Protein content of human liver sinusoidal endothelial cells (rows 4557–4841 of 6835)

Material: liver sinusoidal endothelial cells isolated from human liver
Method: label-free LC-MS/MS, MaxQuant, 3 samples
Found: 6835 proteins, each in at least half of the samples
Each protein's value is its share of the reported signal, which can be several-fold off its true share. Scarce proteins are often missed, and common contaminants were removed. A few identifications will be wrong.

Gene,Description,Share (ppm)
CDKN2A,Cyclin-dependent kinase inhibitor 2A,7.6
THBS2,Thrombospondin-2,7.6
ECSCR,Endothelial cell-specific chemotaxis regulator,7.6
MSRB3,Methionine-R-sulfoxide reductase B3,7.6
DDI2,Protein DDI1 homolog 2,7.6
GABARAPL1/GABARAP,Gamma-aminobutyric acid receptor-associated protein-like 1,7.6
ESF1,ESF1 homolog,7.6
NDC80,Kinetochore protein NDC80 homolog,7.6
RTL8C/RTL8B/RTL8A,Retrotransposon Gag-like protein 8C,7.6
PDGFRA,Platelet-derived growth factor receptor alpha,7.5
ZFYVE21,Zinc finger FYVE domain-containing protein 21,7.5
NCOR2,Nuclear receptor corepressor 2,7.5
APTX,Aprataxin,7.5
GCDH,"Glutaryl-CoA dehydrogenase, mitochondrial",7.5
SP1,Transcription factor Sp1,7.5
GPAT3,Glycerol-3-phosphate acyltransferase 3,7.5
MCUR1,Mitochondrial calcium uniporter regulator 1,7.5
DHPS,Deoxyhypusine synthase,7.5
RB1CC1,RB1-inducible coiled-coil protein 1,7.5
TNRC6A,Trinucleotide repeat-containing gene 6A protein,7.5
SPG7,Mitochondrial inner membrane m-AAA protease component paraplegin,7.5
STAT5B,Signal transducer and activator of transcription 5B,7.5
GRAP/GRAPL,GRB2-related adapter protein,7.5
DR1,Protein Dr1,7.5
TK1,"Thymidine kinase, cytosolic",7.5
ERCC4,DNA repair endonuclease XPF,7.5
KIF3B,Kinesin-like protein KIF3B,7.5
RPIA,Ribose-5-phosphate isomerase,7.5
DDX60L,Probable ATP-dependent RNA helicase DDX60-like,7.5
NEDD1,Protein NEDD1,7.5
EMC8,ER membrane protein complex subunit 8,7.5
URGCP,Up-regulator of cell proliferation,7.5
RTF2,Replication termination factor 2,7.4
NCOR1,Nuclear receptor corepressor 1,7.4
LAPTM4A,Lysosomal-associated transmembrane protein 4A,7.4
LRCH1,Leucine-rich repeat and calponin homology domain-containing protein 1,7.4
CLCA2,Calcium-activated chloride channel regulator 2,7.4
DPH5,Diphthine methyl ester synthase,7.4
TMED8,Protein TMED8,7.4
BRD2,Bromodomain-containing protein 2,7.4
UBL7,Ubiquitin-like protein 7,7.4
HSD17B8,(3R)-3-hydroxyacyl-CoA dehydrogenase,7.4
NAA20,N-alpha-acetyltransferase 20,7.4
PLCB1,"1-phosphatidylinositol 4,5-bisphosphate phosphodiesterase beta-1",7.4
OSGEPL1,"tRNA N6-adenosine threonylcarbamoyltransferase, mitochondrial",7.4
RBM6,RNA-binding protein 6,7.4
RAB23,Ras-related protein Rab-23,7.4
SUZ12,Polycomb protein SUZ12,7.4
NDUFB2,"NADH dehydrogenase [ubiquinone] 1 beta subcomplex subunit 2, mitochondrial",7.4
TSC22D2,TSC22 domain family protein 2,7.4
IL16,Pro-interleukin-16,7.4
CYB5R2,NADH-cytochrome b5 reductase 2,7.3
VRK2,Serine/threonine-protein kinase VRK2,7.3
UBP1,Upstream-binding protein 1,7.3
EPN2,Epsin-2,7.3
NENF,Neudesin,7.3
SMG6,Telomerase-binding protein EST1A,7.3
ARHGAP23,Rho GTPase-activating protein 23,7.3
TRIM33,E3 ubiquitin-protein ligase TRIM33,7.3
SIRT5,"NAD-dependent protein deacylase sirtuin-5, mitochondrial",7.3
F8,Coagulation factor VIII,7.3
XPNPEP3,Xaa-Pro aminopeptidase 3,7.3
DRAM2,DNA damage-regulated autophagy modulator protein 2,7.3
DGUOK,"Deoxyguanosine kinase, mitochondrial",7.3
TCP11L1,T-complex protein 11-like protein 1,7.3
QNG1,Queuosine 5'-phosphate N-glycosylase/hydrolase,7.3
BTBD2,BTB/POZ domain-containing protein 2,7.3
CCDC87,Coiled-coil domain-containing protein 87,7.3
BORCS6,BLOC-1-related complex subunit 6,7.3
DPYD,Dihydropyrimidine dehydrogenase [NADP(+)],7.3
SCPEP1,Retinoid-inducible serine carboxypeptidase,7.3
FHIP2B,FHF complex subunit HOOK-interacting protein 2B,7.3
TBCC,Tubulin-specific chaperone C,7.2
NUDT2,Bis(5'-nucleosyl)-tetraphosphatase [asymmetrical],7.2
TUT7,Terminal uridylyltransferase 7,7.2
DUSP12,Dual specificity protein phosphatase 12,7.2
GBP4,Guanylate-binding protein 4,7.2
SREK1,Splicing regulatory glutamine/lysine-rich protein 1,7.2
CMSS1,Protein CMSS1,7.2
HRAS,GTPase HRas,7.2
ABCB7,"Iron-sulfur clusters transporter ABCB7, mitochondrial",7.2
HEATR6,HEAT repeat-containing protein 6,7.2
MTG1,Mitochondrial ribosome-associated GTPase 1,7.2
ACVRL1,Activin receptor type-1-like,7.2
PRKAB1,5'-AMP-activated protein kinase subunit beta-1,7.2
POLR3C,DNA-directed RNA polymerase III subunit RPC3,7.1
CRYZL1,Quinone oxidoreductase-like protein 1,7.1
NUDCD3,NudC domain-containing protein 3,7.1
NUF2,Kinetochore protein Nuf2,7.1
INTS2,Integrator complex subunit 2,7.1
TMEM104,Transmembrane protein 104,7.1
CCNDBP1,Cyclin-D1-binding protein 1,7.1
NFKBIE,NF-kappa-B inhibitor epsilon,7.1
GIPC2,PDZ domain-containing protein GIPC2,7.1
CACTIN,Splicing factor Cactin,7.1
TTC19,"Tetratricopeptide repeat protein 19, mitochondrial",7.1
DAP,Death-associated protein 1,7.1
TMEM11,"Transmembrane protein 11, mitochondrial",7.1
RAP2C,Ras-related protein Rap-2c,7.1
MOSPD2,Motile sperm domain-containing protein 2,7
MBNL2,Muscleblind-like protein 2,7
TBC1D24,TBC1 domain family member 24,7
MRPL30,Large ribosomal subunit protein uL30m,7
CREB1,Cyclic AMP-responsive element-binding protein 1,7
CCNL2,Cyclin-L2,7
PIK3R1,Phosphatidylinositol 3-kinase regulatory subunit alpha,7
FKRP,Ribitol 5-phosphate transferase FKRP,7
RCOR1,REST corepressor 1,7
RNF114,E3 ubiquitin-protein ligase RNF114,7
PEMT,Phosphatidylethanolamine N-methyltransferase,7
TIMM21,Mitochondrial import inner membrane translocase subunit Tim21,7
INTS10,Integrator complex subunit 10,7
TAMM41,"Phosphatidate cytidylyltransferase, mitochondrial",7
USP16,Ubiquitin carboxyl-terminal hydrolase 16,7
UBE2D4,Ubiquitin-conjugating enzyme E2 D4,7
KIDINS220,Kinase D-interacting substrate of 220 kDa,7
HCK,Tyrosine-protein kinase HCK,7
COQ6,"Ubiquinone biosynthesis monooxygenase COQ6, mitochondrial",7
EBPL,Emopamil-binding protein-like,7
FUT8,"Alpha-(1,6)-fucosyltransferase",7
TRIM32,E3 ubiquitin-protein ligase TRIM32,7
CCDC71L,Coiled-coil domain-containing protein 71L,7
TACC2,Transforming acidic coiled-coil-containing protein 2,7
STK39,STE20/SPS1-related proline-alanine-rich protein kinase,7
SREBF2,Sterol regulatory element-binding protein 2,6.9
PPM1A,Protein phosphatase 1A,6.9
TRAPPC9,Trafficking protein particle complex subunit 9,6.9
MAP3K11,Mitogen-activated protein kinase kinase kinase 11,6.9
MCAT,"Malonyl-CoA-acyl carrier protein transacylase, mitochondrial",6.9
NDST1,Bifunctional heparan sulfate N-deacetylase/N-sulfotransferase 1,6.9
TMUB1,Transmembrane and ubiquitin-like domain-containing protein 1,6.9
RGPD3/RGPD4,RanBP2-like and GRIP domain-containing protein 3,6.9
DOHH,Deoxyhypusine hydroxylase,6.9
MON1B,Vacuolar fusion protein MON1 homolog B,6.9
DMAP1,DNA methyltransferase 1-associated protein 1,6.9
NELFE,Negative elongation factor E,6.9
RRP15,RRP15-like protein,6.9
POLG,DNA polymerase subunit gamma-1,6.9
BMPR2,Bone morphogenetic protein receptor type-2,6.9
LAGE3,EKC/KEOPS complex subunit LAGE3,6.9
ABHD17B,Alpha/beta hydrolase domain-containing protein 17B,6.9
ACYP2,Acylphosphatase-2,6.9
TCF4,Transcription factor 4,6.9
TSPYL1,Testis-specific Y-encoded-like protein 1,6.9
FAM76B,Protein FAM76B,6.8
CYP1B1,Cytochrome P450 1B1,6.8
DGKA,Diacylglycerol kinase alpha,6.8
PRKACG,cAMP-dependent protein kinase catalytic subunit gamma,6.8
GRAMD1A,Protein Aster-A,6.8
HAUS2,HAUS augmin-like complex subunit 2,6.8
ELP6,Elongator complex protein 6,6.8
GCC1,GRIP and coiled-coil domain-containing protein 1,6.8
TMPPE,Transmembrane protein with metallophosphoesterase domain,6.8
SIPA1L1,Signal-induced proliferation-associated 1-like protein 1,6.8
PEX5,Peroxisomal targeting signal 1 receptor,6.8
CDYL,Chromodomain Y-like protein,6.8
POMK,Protein O-mannose kinase,6.8
NDFIP1,NEDD4 family-interacting protein 1,6.8
CAMLG,Guided entry of tail-anchored proteins factor CAMLG,6.8
GUK1,Guanylate kinase,6.8
NOTCH3,Neurogenic locus notch homolog protein 3,6.7
ATG4B,Cysteine protease ATG4B,6.7
PTGES,Prostaglandin E synthase,6.7
EIF2D,Eukaryotic translation initiation factor 2D,6.7
MGMT,Methylated-DNA--protein-cysteine methyltransferase,6.7
ATG12,Ubiquitin-like protein ATG12,6.7
BCKDHA,"2-oxoisovalerate dehydrogenase subunit alpha, mitochondrial",6.7
DOLK,Dolichol kinase,6.7
MAPK7,Mitogen-activated protein kinase 7,6.7
SLC2A1,"Solute carrier family 2, facilitated glucose transporter member 1",6.7
PLEKHM2,Pleckstrin homology domain-containing family M member 2,6.7
DDX49,Probable ATP-dependent RNA helicase DDX49,6.7
DHFR,Dihydrofolate reductase,6.7
BNIP2,BCL2/adenovirus E1B 19 kDa protein-interacting protein 2,6.7
LLPH,Protein LLP homolog,6.7
CNOT10,CCR4-NOT transcription complex subunit 10,6.7
CDKAL1,Threonylcarbamoyladenosine tRNA methylthiotransferase,6.7
MICU2,"Calcium uptake protein 2, mitochondrial",6.7
COMMD3,COMM domain-containing protein 3,6.7
UCKL1,Uridine-cytidine kinase-like 1,6.7
VAV2,Guanine nucleotide exchange factor VAV2,6.6
DOLPP1,Dolichyldiphosphatase 1,6.6
HLA-DMA,"HLA class II histocompatibility antigen, DM alpha chain",6.6
NUDT4,Diphosphoinositol polyphosphate phosphohydrolase 2,6.6
JMJD6,Bifunctional arginine demethylase and lysyl-hydroxylase JMJD6,6.6
PPHLN1,Periphilin-1,6.6
RBM5,RNA-binding protein 5,6.6
NCS1,Neuronal calcium sensor 1,6.6
SLC66A3,Solute carrier family 66 member 3,6.6
PIN4,Peptidyl-prolyl cis-trans isomerase NIMA-interacting 4,6.6
SMYD5,Protein-lysine N-trimethyltransferase SMYD5,6.6
ZFYVE16,Zinc finger FYVE domain-containing protein 16,6.6
CD93,Complement component C1q receptor,6.6
PHF3,PHD finger protein 3,6.5
POLR3D,DNA-directed RNA polymerase III subunit RPC4,6.5
BECN1,Beclin-1,6.5
ECSIT,"Evolutionarily conserved signaling intermediate in Toll pathway, mitochondrial",6.5
NHEJ1,Non-homologous end-joining factor 1,6.5
PRAG1,Inactive tyrosine-protein kinase PRAG1,6.5
RUFY2,RUN and FYVE domain-containing protein 2,6.5
TMEM192,Transmembrane protein 192,6.5
HMBOX1,Homeobox-containing protein 1,6.5
DPY19L3,Protein C-mannosyl-transferase DPY19L3,6.5
DCAF7,DDB1- and CUL4-associated factor 7,6.5
RPP38,Ribonuclease P protein subunit p38,6.5
SMARCAD1,SWI/SNF-related matrix-associated actin-dependent regulator of chromatin subfamily A containing DEAD/H box 1,6.5
CAPN5,Calpain-5,6.5
MAP3K4,Mitogen-activated protein kinase kinase kinase 4,6.5
FAHD2A/FAHD2B,"Oxaloacetate tautomerase FAHD2A, mitochondrial",6.5
RNASE1,Ribonuclease pancreatic,6.5
CERS5,Ceramide synthase 5,6.5
LRRC57,Leucine-rich repeat-containing protein 57,6.5
RAB9A/RAB9B,Ras-related protein Rab-9A,6.5
UTP23,rRNA-processing protein UTP23 homolog,6.5
NR2C2AP,Nuclear receptor 2C2-associated protein,6.5
SMARCD1,SWI/SNF-related matrix-associated actin-dependent regulator of chromatin subfamily D member 1,6.5
HIGD1A,"HIG1 domain family member 1A, mitochondrial",6.5
CYB561A3,Lysosomal membrane ascorbate-dependent ferrireductase CYB561A3,6.4
EXD2,Exonuclease 3'-5' domain-containing protein 2,6.4
TGFBI,Transforming growth factor-beta-induced protein ig-h3,6.4
CEP55,Centrosomal protein of 55 kDa,6.4
VANGL1,Vang-like protein 1,6.4
PIK3CA,"Phosphatidylinositol 4,5-bisphosphate 3-kinase catalytic subunit alpha isoform",6.4
KMT2A,Histone-lysine N-methyltransferase 2A,6.4
SFXN2,Sideroflexin-2,6.4
MYEF2,Myelin expression factor 2,6.4
DYNLT3,Dynein light chain Tctex-type 3,6.4
FARS2,"Phenylalanine--tRNA ligase, mitochondrial",6.4
IFIT1,Antiviral innate immune response effector IFIT1,6.4
DENND3,DENN domain-containing protein 3,6.4
MIB1,E3 ubiquitin-protein ligase MIB1,6.3
TAOK1,Serine/threonine-protein kinase TAO1,6.3
GPX7,Glutathione peroxidase 7,6.3
RECK,Reversion-inducing cysteine-rich protein with Kazal motifs,6.3
DIPK2B,Divergent protein kinase domain 2B,6.3
PCF11,Pre-mRNA cleavage complex 2 protein Pcf11,6.3
KIAA0930,Uncharacterized protein KIAA0930,6.3
DDX52,Probable ATP-dependent RNA helicase DDX52,6.3
RPS19BP1,Active regulator of SIRT1,6.3
FAP,Prolyl endopeptidase FAP,6.3
TRMT5,tRNA (guanine(37)-N(1))-methyltransferase,6.3
RFC1,Replication factor C subunit 1,6.3
WASHC3,WASH complex subunit 3,6.3
SCFD2,Sec1 family domain-containing protein 2,6.2
WRN,Bifunctional 3'-5' exonuclease/ATP-dependent helicase WRN,6.2
WNK2,Serine/threonine-protein kinase WNK2,6.2
TAPBPL,Tapasin-related protein,6.2
ATG2B,Autophagy-related protein 2 homolog B,6.2
ARL15,ADP-ribosylation factor-like protein 15,6.2
NRF1,Nuclear respiratory factor 1,6.2
RPUSD2,Pseudouridylate synthase RPUSD2,6.2
SIRT6,NAD-dependent protein deacylase sirtuin-6,6.2
PIP4K2C,Phosphatidylinositol 5-phosphate 4-kinase type-2 gamma,6.2
METTL15,12S rRNA N(4)-cytidine methyltransferase METTL15,6.2
CDC34,Ubiquitin-conjugating enzyme E2 R1,6.2
WDR26,WD repeat-containing protein 26,6.2
PIGG,"GPI ethanolamine phosphate transferase 2, catalytic subunit",6.2
SCAF4,SR-related and CTD-associated factor 4,6.2
PXDC1,PX domain-containing protein 1,6.2
BAG1,BAG family molecular chaperone regulator 1,6.2
CCDC12,Coiled-coil domain-containing protein 12,6.2
MALT1,Mucosa-associated lymphoid tissue lymphoma translocation protein 1,6.2
ELL,RNA polymerase II elongation factor ELL,6.1
MAPRE3,Microtubule-associated protein RP/EB family member 3,6.1
ABCA3,Phospholipid-transporting ATPase ABCA3,6.1
CSRP2,Cysteine and glycine-rich protein 2,6.1
AK4,"Adenylate kinase 4, mitochondrial",6.1
EXT2,Exostosin-2,6.1
SCRN2,Secernin-2,6.1
TSPAN6,Tetraspanin-6,6.1
RFLNB,Refilin-B,6.1
SMG7,Nonsense-mediated mRNA decay factor SMG7,6.1
EFNB1,Ephrin-B1,6.1
INIP,SOSS complex subunit C,6.1
CASP7,Caspase-7,6.1
PNMA1,Paraneoplastic antigen Ma1,6.1
WDR74,WD repeat-containing protein 74,6.1
ANXA8L1/ANXA8,Annexin A8-like protein 1,6.1
HDHD2,Haloacid dehalogenase-like hydrolase domain-containing protein 2,6.1
RIMOC1,RAB7A-interacting MON1-CCZ1 complex subunit 1,6.1
ACTR5,Actin-related protein 5,6
ANKMY2,Ankyrin repeat and MYND domain-containing protein 2,6
NUBP1,Cytosolic Fe-S cluster assembly factor NUBP1,6
DCAF11,DDB1- and CUL4-associated factor 11,6
PIGO,"GPI ethanolamine phosphate transferase 3, catalytic subunit",6